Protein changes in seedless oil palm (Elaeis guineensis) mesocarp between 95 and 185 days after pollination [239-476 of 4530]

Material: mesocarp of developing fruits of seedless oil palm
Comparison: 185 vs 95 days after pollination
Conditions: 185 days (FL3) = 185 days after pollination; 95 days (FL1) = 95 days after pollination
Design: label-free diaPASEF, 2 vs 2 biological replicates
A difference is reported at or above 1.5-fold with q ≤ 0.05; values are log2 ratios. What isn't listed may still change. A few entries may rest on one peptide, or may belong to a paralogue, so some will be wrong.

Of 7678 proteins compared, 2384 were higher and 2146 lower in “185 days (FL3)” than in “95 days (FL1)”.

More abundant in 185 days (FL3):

| Gene or accession | Description | Log2 ratio | Same direction in | q |
| --- | --- | --- | --- | --- |
| ncbi_105045989 | XP_010922755.1 protein FATTY ACID EXPORT 3, chloroplastic | +3.3 | 2/2 | 0.0001 |
| ncbi_105040264 | XP_019705167.1 LOW QUALITY PROTEIN: acyl transferase 7-like | +3.3 | 2/2 | 0.0003 |
| ncbi_105042029 | XP_010917436.1 3-oxoacyl-[acyl-carrier-protein] synthase I, chloroplastic | +3.3 | 2/2 | 0.0002 |
| ncbi_12079399 | YP_006073113.1 acetyl-CoA carboxylase carboxyltransferase beta subunit | +3.3 | 2/2 | 0.0001 |
| ncbi_105032101 | XP_010904753.1 acyl carrier protein 2, chloroplastic | +3.3 | 2/2 | 0.0006 |
| ncbi_105048412 | XP_010926012.1 plastidic glucose transporter 4 | +3.3 | 2/2 | 0.0003 |
| ncbi_105053342 | XP_010932741.1 copper transporter 5.1 | +3.3 | 2/2 | 0.0003 |
| ncbi_105048935 | XP_010926739.1 uncharacterized protein LOC105048935 isoform X1 | +3.3 | 2/2 | 0.0003 |
| ncbi_105058113 | XP_010939216.1 alpha-1,4 glucan phosphorylase L isozyme, chloroplastic/amyloplastic isoform X1 | +3.2 | 2/2 | 0.0001 |
| ncbi_105053635 | XP_010933188.1 thaumatin-like protein 1b | +3.2 | 2/2 | 0.001 |
| ncbi_105033352 | XP_019702175.1 cysteine proteinase inhibitor 12 | +3.2 | 2/2 | 0.0001 |
| ncbi_105055684 | XP_010935910.1 pyruvate kinase isozyme A, chloroplastic | +3.2 | 2/2 | 0.0001 |
| ncbi_105043024 | XP_010918717.1 pheophorbide a oxygenase, chloroplastic | +3.2 | 2/2 | 0.0003 |
| ncbi_105060549 | XP_010942615.1 probable bifunctional riboflavin biosynthesis protein RIBA 1, chloroplastic isoform X1 | +3.2 | 2/2 | 0.0004 |
| ncbi_105037459 | XP_010911423.1 methyltransferase-like protein 7A | +3.1 | 2/2 | 0.0003 |
| ncbi_105032853 | XP_010905734.1 uricase-2 isozyme 2 | +3.1 | 2/2 | 0.0002 |
| ncbi_105049274 | XP_010927174.1 biotin carboxylase 1, chloroplastic isoform X1 | +3.1 | 2/2 | 0.0001 |
| ncbi_105057736 | XP_010938732.1 UPF0481 protein At3g47200-like | +3.1 | 2/2 | 0.0003 |
| ncbi_105046576 | XP_010923501.1 pyruvate kinase isozyme A, chloroplastic | +3.1 | 2/2 | 0.003 |
| ncbi_105036204 | XP_010910272.1 phosphoglucan, water dikinase, chloroplastic | +3.1 | 2/2 | 0.0002 |
| ncbi_105053794 | XP_010933388.1 threonine dehydratase 1 biosynthetic, chloroplastic | +3.1 | 2/2 | 0.0002 |
| ncbi_105039925 | XP_010914552.1 dihydrolipoyl dehydrogenase 2, chloroplastic | +3.1 | 2/2 | 0.0001 |
| ncbi_105060488 | XP_010942522.1 glucose-1-phosphate adenylyltransferase small subunit, chloroplastic/amyloplastic | +3.1 | 2/2 | 0.0003 |
| ncbi_105033756 | XP_010906968.1 uncharacterized protein LOC105033756 isoform X1 | +3.1 | 2/2 | 0.0006 |
| ncbi_105052453 | XP_010931570.1 probable glycerol-3-phosphate dehydrogenase | +3.0 | 2/2 | 0.0003 |
| ncbi_105035588 | XP_010909491.1 dihydrolipoyllysine-residue acetyltransferase component 4 of pyruvate dehydrogenase complex, chloroplastic | +3.0 | 2/2 | 0.0001 |
| ncbi_105055798 | XP_010936092.1 uncharacterized protein LOC105055798 isoform X1 | +3.0 | 2/2 | 0.0005 |
| ncbi_105060532 | XP_010942591.1 lycopene beta cyclase, chloroplastic/chromoplastic | +3.0 | 2/2 | 0.0008 |
| ncbi_105045266 | XP_010921787.1 probable esterase PIR7A | +3.0 | 2/2 | 0.0002 |
| ncbi_105033205 | XP_019702131.1 senescence-specific cysteine protease SAG39 | +3.0 | 2/2 | 0.0003 |
| ncbi_105038271 | XP_029118363.1 vacuolar protein sorting-associated protein 55 homolog isoform X1 | +3.0 | 2/2 | 0.0003 |
| ncbi_105042401 | XP_010917895.1 tetratricopeptide repeat protein 4 homolog | +3.0 | 2/2 | 0.0003 |
| ncbi_105033486 | XP_010906619.1 uncharacterized protein LOC105033486 isoform X1 | +3.0 | 2/2 | 0.0002 |
| ncbi_105058934 | XP_010940323.1 1,4-alpha-glucan-branching enzyme 1, chloroplastic/amyloplastic isoform X1 | +3.0 | 2/2 | 0.0001 |
| ncbi_105039221 | XP_010913603.1 long chain acyl-CoA synthetase 4 isoform X1 | +3.0 | 2/2 | 0.0001 |
| ncbi_105051936 | XP_010930888.1 uncharacterized protein LOC105051936 | +3.0 | 2/2 | 0.0001 |
| ncbi_105033990 | XP_010907304.1 peroxisomal (S)-2-hydroxy-acid oxidase | +2.9 | 2/2 | 0.0001 |
| ncbi_105039690 | XP_010914244.1 cytochrome P450 97B2, chloroplastic | +2.9 | 2/2 | 0.0002 |
| ncbi_105052027 | XP_019708462.1 dicarboxylate transporter 1, chloroplastic | +2.9 | 2/2 | 0.002 |
| ncbi_105043919 | XP_010919949.1 inosine-5'-monophosphate dehydrogenase | +2.9 | 2/2 | 0.0002 |
| ncbi_105050643 | XP_010929041.1 phosphoglycolate phosphatase 2 | +2.9 | 2/2 | 0.0003 |
| ncbi_105048589 | XP_019708786.1 aldehyde dehydrogenase family 2 member C4 | +2.9 | 2/2 | 0.0002 |
| ncbi_105041245 | XP_010916426.1 plastidic glucose transporter 4 isoform X1 | +2.9 | 2/2 | 0.0003 |
| ncbi_105040943 | XP_010916006.1 D-amino-acid transaminase, chloroplastic isoform X1 | +2.9 | 2/2 | 0.0001 |
| ncbi_105056603 | XP_010937159.1 malate dehydrogenase, chloroplastic | +2.9 | 2/2 | 0.0002 |
| ncbi_105050235 | XP_010928477.1 probable polygalacturonase | +2.9 | 2/2 | 0.01 |
| ncbi_105044585 | XP_010920822.1 glutamate--cysteine ligase, chloroplastic isoform X1 | +2.9 | 2/2 | 0.0003 |
| ncbi_105051468 | XP_010930236.1 protein TIC 20-II, chloroplastic-like | +2.8 | 2/2 | 0.01 |
| ncbi_105040109 | XP_010914791.1 guanosine deaminase isoform X1 | +2.8 | 2/2 | 0.0004 |
| ncbi_105042135 | XP_010917538.1 ABC transporter I family member 11, chloroplastic isoform X1 | +2.8 | 2/2 | 0.0003 |
| ncbi_105053506 | XP_010932997.1 bifunctional epoxide hydrolase 2 | +2.8 | 2/2 | 0.0003 |
| ncbi_105053751 | XP_010933323.1 protein HIGH ARSENIC CONTENT 1, mitochondrial | +2.8 | 2/2 | 0.0003 |
| ncbi_105052030 | XP_010931015.1 LOW QUALITY PROTEIN: carotenoid 9,10(9',10')-cleavage dioxygenase | +2.8 | 2/2 | 0.0002 |
| ncbi_105060664 | XP_019701402.1 UDP-glycosyltransferase TURAN isoform X1 | +2.8 | 2/2 | 0.0002 |
| ncbi_105047578 | XP_029121116.1 long chain acyl-CoA synthetase 4 isoform X1 | +2.8 | 2/2 | 0.001 |
| ncbi_105047311 | XP_010924487.1 inorganic pyrophosphatase 2 | +2.8 | 2/2 | 0.0003 |
| ncbi_105059342 | XP_010940907.1 hydroxymethylglutaryl-CoA synthase isoform X1 | +2.8 | 2/2 | 0.0007 |
| ncbi_105050555 | XP_010928934.1 acetyl-coenzyme A carboxylase carboxyl transferase subunit alpha, chloroplastic | +2.8 | 2/2 | 0.0003 |
| ncbi_105048701 | XP_010926410.1 mitochondrial phosphate carrier protein 3, mitochondrial-like | +2.8 | 2/2 | 0.001 |
| ncbi_105046539 | XP_010923452.1 outer envelope pore protein 24A, chloroplastic | +2.8 | 2/2 | 0.002 |

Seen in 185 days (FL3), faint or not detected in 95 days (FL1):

| Id | Protein name | Replicates detected |
| --- | --- | --- |
| ncbi_105041974 | XP_029119438.1 alpha-aminoadipic semialdehyde synthase | 2/2 |
| ncbi_105053636 | XP_010933189.1 thaumatin-like protein 1b | 2/2 |
| ncbi_105057692 | XP_010938680.1 4-alpha-glucanotransferase DPE2 | 2/2 |
| ncbi_105045343 | XP_010921890.2 glucan endo-1,3-beta-glucosidase-like | 2/2 |
| ncbi_105036951 | XP_010910968.1 3-deoxy-manno-octulosonate cytidylyltransferase, mitochondrial | 2/2 |
| ncbi_105044395 | XP_010920576.1 expansin-A4 | 2/2 |
| ncbi_105033295 | XP_010906334.1 bifunctional dihydroflavonol 4-reductase/flavanone 4-reductase | 2/2 |
| ncbi_105060311 | XP_019701280.1 protein ACTIVITY OF BC1 COMPLEX KINASE 7, chloroplastic-like | 2/2 |
| ncbi_105034670 | XP_010908211.1 uncharacterized protein LOC105034670 isoform X1 | 2/2 |
| ncbi_105035781 | XP_010909780.1 phenylalanine ammonia-lyase | 2/2 |
| ncbi_105052147 | XP_010931158.1 laccase-7 | 2/2 |
| ncbi_105061446 | XP_010943795.2 IAA-amino acid hydrolase ILR1-like 7 | 2/2 |
| ncbi_105048519 | XP_010926144.1 serine/threonine-protein kinase prpf4B | 2/2 |
| ncbi_105054494 | XP_010934325.1 oxalate oxidase 1 | 2/2 |
| ncbi_105048130 | XP_010925641.1 phosphoglucan phosphatase LSF1, chloroplastic | 2/2 |
| ncbi_105046511 | XP_010923409.1 cycloartenol-C-24-methyltransferase 1 | 2/2 |
| ncbi_105033627 | XP_010906802.1 probable arabinose 5-phosphate isomerase | 2/2 |
| ncbi_105036921 | XP_010910945.2 chalcone synthase, partial | 2/2 |
| ncbi_105044646 | XP_010920913.1 mitochondrial import inner membrane translocase subunit TIM14-2 | 2/2 |
| ncbi_105049020 | XP_010926856.1 aspartokinase 2, chloroplastic isoform X1 | 2/2 |
| ncbi_105050476 | XP_010928814.1 11 kDa late embryogenesis abundant protein | 2/2 |
| ncbi_105033851 | XP_010907105.1 lipoyl synthase 1, chloroplastic | 2/2 |
| ncbi_105033457 | XP_010906588.1 E3 ubiquitin-protein ligase KEG | 2/2 |
| ncbi_105055642 | XP_010935846.1 probable anion transporter 4, chloroplastic isoform X1 | 2/2 |
| ncbi_105047709 | XP_010925057.1 alpha-amylase 3, chloroplastic | 2/2 |
| ncbi_105058592 | XP_010939862.1 sucrose synthase 1 | 2/2 |
| ncbi_105034705 | XP_010908261.1 cysteine-rich repeat secretory protein 55 | 2/2 |
| ncbi_105056652 | XP_010937229.1 ATPase 10, plasma membrane-type isoform X1 | 2/2 |
| ncbi_105060774 | XP_010942916.1 ATP-dependent 6-phosphofructokinase 2 | 2/2 |
| ncbi_105033875 | XP_010907142.1 probable purple acid phosphatase 20 | 2/2 |
| ncbi_105053055 | XP_010932370.1 3-oxoacyl-[acyl-carrier-protein] synthase II, chloroplastic isoform X1 | 2/2 |
| ncbi_105056566 | XP_010937104.1 thyroid adenoma-associated protein homolog | 2/2 |
| ncbi_105056095 | XP_010936478.1 ATP-dependent zinc metalloprotease FTSH 12, chloroplastic isoform X1 | 2/2 |
| ncbi_105056602 | XP_010937158.1 extracellular ribonuclease LE | 2/2 |
| ncbi_105032553 | XP_010905322.1 1-aminocyclopropane-1-carboxylate oxidase | 2/2 |
| ncbi_105043190 | XP_010918948.1 membrane protein PM19L isoform X1 | 2/2 |
| ncbi_105059056 | XP_010940509.1 serine carboxypeptidase-like 51 isoform X1 | 2/2 |
| ncbi_105040648 | XP_010915578.1 sodium/calcium exchanger NCL1 | 2/2 |
| ncbi_105053170 | XP_010932530.1 LOW QUALITY PROTEIN: vacuolar iron transporter 1.1 | 2/2 |
| ncbi_105033051 | XP_010906001.1 protein SRG1 isoform X1 | 2/2 |
| ncbi_105040139 | XP_010914841.1 glucose-1-phosphate adenylyltransferase large subunit 4, chloroplastic/amyloplastic isoform X1 | 2/2 |
| ncbi_105061083 | XP_010943338.1 flavonol 3-O-glucosyltransferase UGT89B1-like | 2/2 |
| ncbi_105034965 | XP_010908632.1 probable glutathione S-transferase | 2/2 |
| ncbi_105045493 | XP_010922089.1 flavonoid 3',5'-hydroxylase 1 | 2/2 |
| ncbi_105049657 | XP_010927691.1 probable sucrose-phosphate synthase 2 isoform X1 | 2/2 |
| ncbi_109506509 | XP_019709863.1 uncharacterized protein LOC109506509 | 2/2 |
| ncbi_105057111 | XP_010937883.1 em protein H2 | 2/2 |
| ncbi_105057272 | XP_010938137.1 putative methyltransferase DDB_G0268948 | 2/2 |
| ncbi_105040104 | XP_010914784.1 protein transport protein SEC23 | 2/2 |
| ncbi_105056802 | XP_010937418.1 7-deoxyloganetin glucosyltransferase isoform X1 | 2/2 |
| ncbi_105040922 | XP_010915981.1 3-oxoacyl-[acyl-carrier-protein] synthase I, chloroplastic | 2/2 |
| ncbi_105040597 | XP_010915491.2 peroxidase P7-like isoform X2 | 2/2 |
| ncbi_105059566 | XP_010941202.1 dynamin-related protein 1E | 2/2 |
| ncbi_105040213 | XP_010914942.1 3-ketoacyl-CoA synthase 11 | 2/2 |
| ncbi_105034551 | XP_010908064.1 protein transport protein SEC23 | 2/2 |
| ncbi_105058893 | XP_010940257.1 glutathione S-transferase F12 | 2/2 |
| ncbi_105051727 | XP_010930610.1 protein ACTIVITY OF BC1 COMPLEX KINASE 1, chloroplastic | 2/2 |
| ncbi_105056490 | XP_010937013.1 probable galactinol--sucrose galactosyltransferase 2 | 2/2 |
| ncbi_105057495 | XP_010938425.1 desiccation-related protein PCC13-62 isoform X2 | 2/2 |

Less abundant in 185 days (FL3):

| Gene or accession | Description | Log2 ratio | Same direction in | q |
| --- | --- | --- | --- | --- |
| ncbi_105056900 | XP_010937568.1 thylakoid lumenal 15 kDa protein 1, chloroplastic isoform X1 | -3.5 | 2/2 | 0.0001 |
| ncbi_12079388 | YP_006073099.1 photosystem II protein D2 | -3.5 | 2/2 | 0.0002 |
| ncbi_105042707 | XP_010918304.1 small heat shock protein, chloroplastic | -3.5 | 2/2 | 0.0001 |
| ncbi_105037015 | XP_010911022.1 histone H1 | -3.4 | 2/2 | 0.0001 |
| ncbi_105037616 | XP_010911557.1 BURP domain-containing protein 6 | -3.4 | 2/2 | 0.0002 |
| ncbi_105056598 | XP_029123817.1 subtilisin-like protease SBT1.2 | -3.4 | 2/2 | 0.0003 |
| ncbi_105033755 | XP_010906967.1 subtilisin-like protease SBT1.2 | -3.4 | 2/2 | 0.0001 |
| ncbi_105052291 | XP_010931358.1 non-specific lipid-transfer protein 1 | -3.4 | 2/2 | 0.0006 |
| ncbi_105036399 | XP_010910470.1 PLASMODESMATA CALLOSE-BINDING PROTEIN 3 | -3.4 | 2/2 | 0.0002 |
| ncbi_105051793 | XP_010930695.1 RNA polymerase II transcriptional coactivator KIWI | -3.4 | 2/2 | 0.0002 |
| ncbi_105040958 | XP_010916028.1 uncharacterized protein LOC105040958 | -3.4 | 2/2 | 0.0003 |
| ncbi_105057662 | XP_029124073.1 protein EARLY RESPONSIVE TO DEHYDRATION 15 | -3.4 | 2/2 | 0.0002 |
| ncbi_105039328 | XP_010913749.1 allene oxide synthase 2 | -3.4 | 2/2 | 0.0001 |
| ncbi_105040673 | XP_019704574.1 protein trichome birefringence-like 42 isoform X1 | -3.3 | 2/2 | 0.0001 |
| ncbi_105054274 | XP_010934068.1 probable non-specific lipid-transfer protein AKCS9 | -3.3 | 2/2 | 0.0002 |
| ncbi_105040244 | XP_010914985.1 bifunctional pinoresinol-lariciresinol reductase 2 isoform X1 | -3.3 | 2/2 | 0.0005 |
| ncbi_105049258 | XP_010927151.1 ranBP2-type zinc finger protein At1g67325 isoform X1 | -3.3 | 2/2 | 0.0002 |
| ncbi_105055010 | XP_010934999.1 glycine cleavage system H protein 3, mitochondrial | -3.3 | 2/2 | 0.0004 |
| ncbi_105060760 | XP_010942900.1 calcineurin B-like protein 3 | -3.3 | 2/2 | 0.02 |
| ncbi_105055043 | XP_010935043.1 uncharacterized protein LOC105055043 | -3.2 | 2/2 | 0.03 |
| ncbi_105061115 | XP_010943376.2 subtilisin-like protease SBT1.2 | -3.2 | 2/2 | 0.0002 |
| ncbi_105056845 | XP_010937482.1 PLAT domain-containing protein 3 | -3.2 | 2/2 | 0.0001 |
| ncbi_12079471 | YP_006073110.1 ATP synthase CF1 epsilon subunit | -3.2 | 2/2 | 0.0003 |
| ncbi_105033312 | XP_010906353.3 LOW QUALITY PROTEIN: isoflavone reductase-like protein | -3.2 | 2/2 | 0.0002 |
| ncbi_105038844 | XP_010913060.1 photosystem I reaction center subunit XI, chloroplastic | -3.2 | 2/2 | 0.0003 |
| ncbi_105043921 | XP_010919951.1 subtilisin-like protease SBT1.5 | -3.2 | 2/2 | 0.0004 |
| ncbi_105037477 | XP_010911436.1 binding partner of ACD11 1 | -3.2 | 2/2 | 0.0003 |
| ncbi_105056781 | XP_019709924.1 small heat shock protein, chloroplastic isoform X1 | -3.2 | 2/2 | 0.0004 |
| ncbi_105049292 | XP_010927200.1 60S acidic ribosomal protein P3 | -3.1 | 2/2 | 0.009 |
| ncbi_105040212 | XP_010914941.1 probable histone H2A variant 3 | -3.1 | 2/2 | 0.002 |
| ncbi_105055844 | XP_029123643.1 serine carboxypeptidase-like 18 isoform X1 | -3.1 | 2/2 | 0.0001 |
| ncbi_105041273 | XP_010916468.1 leucine-rich repeat extensin-like protein 2 | -3.1 | 2/2 | 0.0001 |
| ncbi_105039799 | XP_010914377.1 NADH dehydrogenase [ubiquinone] 1 alpha subcomplex subunit 8-B | -3.1 | 2/2 | 0.002 |
| ncbi_105042017 | XP_010917421.1 17.4 kDa class III heat shock protein | -3.0 | 2/2 | 0.0008 |
| ncbi_105045049 | XP_010921510.1 universal stress protein A-like protein | -3.0 | 2/2 | 0.0007 |
| ncbi_105035646 | XP_010909570.1 uncharacterized protein At4g14100 | -3.0 | 2/2 | 0.0004 |
| ncbi_105033155 | XP_010906139.1 PLASMODESMATA CALLOSE-BINDING PROTEIN 3 | -3.0 | 2/2 | 0.0002 |
| ncbi_105045680 | XP_010922346.1 selenoprotein H | -3.0 | 2/2 | 0.0003 |
| ncbi_105054115 | XP_010933851.1 uncharacterized protein LOC105054115 | -3.0 | 2/2 | 0.0005 |
| ncbi_105032121 | XP_010904780.1 uncharacterized GPI-anchored protein At4g28100 | -3.0 | 2/2 | 0.0003 |
| ncbi_105055847 | XP_010936155.1 serine carboxypeptidase-like 18 | -3.0 | 2/2 | 0.0004 |
| ncbi_105032408 | XP_010905155.1 FK506-binding protein 2 | -3.0 | 2/2 | 0.0001 |
| ncbi_105045363 | XP_010921920.1 protein EARLY RESPONSIVE TO DEHYDRATION 15 | -3.0 | 2/2 | 0.0002 |
| ncbi_105050644 | XP_010929042.1 serine/threonine-protein kinase D6PKL2 | -3.0 | 2/2 | 0.004 |
| ncbi_105053632 | XP_010933183.1 probable aquaporin TIP1-1 | -2.9 | 2/2 | 0.0001 |
| ncbi_105043252 | XP_010919028.1 nascent polypeptide-associated complex subunit alpha-like protein 4 | -2.9 | 2/2 | 0.0004 |
| ncbi_105042860 | XP_010918506.1 probable galacturonosyltransferase-like 3 | -2.9 | 2/2 | 0.002 |
| ncbi_105040182 | XP_010914895.1 transcription factor HY5 | -2.9 | 2/2 | 0.002 |
| ncbi_105060813 | XP_010942947.1 subtilisin-like protease SBT1.2 | -2.9 | 2/2 | 0.0003 |
| ncbi_105040787 | XP_010915778.1 late embryogenesis abundant protein Lea14-A | -2.9 | 2/2 | 0.0005 |
| ncbi_105050969 | XP_010929504.1 uncharacterized protein LOC105050969 | -2.9 | 2/2 | 0.001 |
| ncbi_105059022 | XP_010940458.1 fructose-bisphosphate aldolase 1, cytoplasmic | -2.9 | 2/2 | 0.0003 |
| ncbi_105056517 | XP_010937037.1 LRR receptor kinase BAK1 | -2.9 | 2/2 | 0.001 |
| ncbi_105040115 | XP_010914799.1 enolase-phosphatase E1 | -2.9 | 2/2 | 0.0001 |
| ncbi_105054444 | XP_010934252.1 protein YLS3 | -2.9 | 2/2 | 0.0004 |
| ncbi_105056475 | XP_010936991.1 uncharacterized protein LOC105056475 | -2.8 | 2/2 | 0.0001 |
| ncbi_105047004 | XP_010924068.1 photosystem II repair protein PSB27-H1, chloroplastic | -2.8 | 2/2 | 0.0003 |
| ncbi_105061429 | XP_010943770.1 uncharacterized protein LOC105061429 | -2.8 | 2/2 | 0.0001 |
| ncbi_105059258 | XP_010940791.1 bark storage protein A isoform X1 | -2.8 | 2/2 | 0.0001 |
| ncbi_109505421 | XP_019703464.1 uncharacterized protein LOC109505421 | -2.8 | 2/2 | 0.003 |

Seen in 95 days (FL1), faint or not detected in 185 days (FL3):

| Id | Description | Replicates detected |
| --- | --- | --- |
| ncbi_105038427 | XP_019703818.1 aspartic proteinase Asp1 | 2/2 |
| ncbi_105051717 | XP_010930588.1 protein MAINTENANCE OF PSII UNDER HIGH LIGHT 1 | 2/2 |
| ncbi_105053186 | XP_010932563.1 probable inactive receptor kinase At1g48480 | 2/2 |
| ncbi_105036364 | XP_010910437.1 chalcone synthase 3 | 2/2 |
| ncbi_105039517 | XP_010913989.1 chlorophyll a-b binding protein 8, chloroplastic | 2/2 |
| ncbi_105038573 | XP_010912722.1 22.0 kDa class IV heat shock protein | 2/2 |
| ncbi_105034183 | XP_010907538.1 ferredoxin-A | 2/2 |
| ncbi_105058198 | XP_010939357.1 probable zinc metallopeptidase EGY3, chloroplastic | 2/2 |
| ncbi_105037272 | XP_010911260.1 chlorophyll a-b binding protein CP26, chloroplastic-like | 2/2 |
| ncbi_105035280 | XP_010909098.1 peptidyl-prolyl cis-trans isomerase FKBP16-3, chloroplastic | 2/2 |
| ncbi_105053415 | XP_010932850.1 cyclin-A2-1 | 2/2 |
| ncbi_105045051 | XP_010921549.1 MAPK kinase substrate protein At1g80180 | 2/2 |
| ncbi_105047188 | XP_010924306.1 chlorophyll a-b binding protein of LHCII type 1 | 2/2 |
| ncbi_105055907 | XP_010936230.1 50S ribosomal protein 6, chloroplastic | 2/2 |
| ncbi_105041259 | XP_010916443.1 17.6 kDa class I heat shock protein | 2/2 |
| ncbi_105055525 | XP_010935693.3 uncharacterized protein LOC105055525 | 2/2 |
| ncbi_105060883 | XP_010943044.1 Bowman-Birk type trypsin inhibitor | 2/2 |
| ncbi_105060906 | XP_010943076.1 Bowman-Birk type trypsin inhibitor isoform X1 | 2/2 |
| ncbi_105035084 | XP_010908796.1 chlorophyll a-b binding protein 5, chloroplastic | 2/2 |
| ncbi_105061124 | XP_010943386.1 protein METHYLENE BLUE SENSITIVITY 1 | 2/2 |
| ncbi_105060184 | XP_010942096.1 cinnamoyl-CoA reductase 1 | 2/2 |
| ncbi_105040965 | XP_010916033.1 trans-resveratrol di-O-methyltransferase | 2/2 |
| ncbi_12079391 | YP_006073104.1 photosystem I P700 apoprotein A1 | 2/2 |
| ncbi_105053348 | XP_010932751.1 probable WRKY transcription factor 43 | 2/2 |
| ncbi_105060891 | XP_010943051.1 alpha-amylase isozyme 3D | 2/2 |
| ncbi_105057829 | XP_010938838.1 glutathione transferase GST 23 | 2/2 |
| ncbi_105048111 | XP_010925616.1 peroxidase P7 | 2/2 |
| ncbi_105045783 | XP_010922520.1 cucumber peeling cupredoxin | 2/2 |
| ncbi_12079475 | YP_006073117.1 cytochrome f | 2/2 |
| ncbi_105048851 | XP_019707289.1 transcription factor IBH1 | 2/2 |
| ncbi_105042719 | XP_019705769.1 LOW QUALITY PROTEIN: uncharacterized protein LOC105042719 | 2/2 |
| ncbi_105032217 | XP_010904898.1 receptor-like protein kinase HSL1 | 2/2 |
| ncbi_105047980 | XP_010925447.2 pathogen-associated molecular patterns-induced protein A70 | 2/2 |
| ncbi_105061465 | XP_010943821.1 uncharacterized protein LOC105061465 | 2/2 |
| ncbi_105059470 | XP_010941070.1 uncharacterized protein LOC105059470 | 2/2 |
| ncbi_105033414 | XP_010906509.1 photosystem II 10 kDa polypeptide, chloroplastic | 2/2 |
| ncbi_105033976 | XP_010907278.2 26.5 kDa heat shock protein, mitochondrial | 2/2 |
| ncbi_105058318 | XP_010939496.1 uncharacterized protein LOC105058318 | 2/2 |
| ncbi_105055363 | XP_029123480.1 auxin response factor 12 isoform X1 | 2/2 |
| ncbi_105055182 | XP_010935233.1 cytokinin riboside 5'-monophosphate phosphoribohydrolase LOG3 isoform X1 | 2/2 |
| ncbi_105038719 | XP_010912919.1 ribonuclease 3 | 2/2 |
| ncbi_105040204 | XP_010914930.1 uncharacterized protein LOC105040204 | 2/2 |
| ncbi_105043824 | XP_010919842.1 expansin-like B1 | 2/2 |
| ncbi_105044384 | XP_029120222.1 uncharacterized protein LOC105044384 | 2/2 |
| ncbi_105059178 | XP_010940712.1 28 kDa ribonucleoprotein, chloroplastic isoform X1 | 2/2 |
| ncbi_105054017 | XP_010933688.1 14 kDa proline-rich protein DC2.15-like | 2/2 |
| ncbi_105055447 | XP_010935558.1 transcription factor TCP7 | 2/2 |
| ncbi_105059353 | XP_010940921.1 LRR receptor-like serine/threonine-protein kinase ERL1 | 2/2 |
| ncbi_105051562 | XP_010930366.1 22.7 kDa class IV heat shock protein | 2/2 |
| ncbi_105042811 | XP_010918444.1 protochlorophyllide reductase | 2/2 |
| ncbi_105048443 | XP_010926048.1 uncharacterized protein LOC105048443 | 2/2 |
| ncbi_105055770 | XP_010936049.1 uncharacterized protein LOC105055770 | 2/2 |
| ncbi_105051242 | XP_010929892.1 ATP synthase gamma chain 1, chloroplastic | 2/2 |
| ncbi_105041554 | XP_029119591.1 pentatricopeptide repeat-containing protein At4g01570 | 2/2 |
| ncbi_105056942 | XP_010937630.1 metallothionein-like protein type 2 | 2/2 |
| ncbi_109505491 | XP_019703820.1 uncharacterized protein LOC109505491 | 2/2 |
| ncbi_105051865 | XP_010930808.1 transcription factor TCP8 | 2/2 |
| ncbi_105047122 | XP_010924236.1 probable calcium-binding protein CML36 | 2/2 |
| ncbi_105052166 | XP_010931186.1 putative receptor protein kinase ZmPK1 | 2/2 |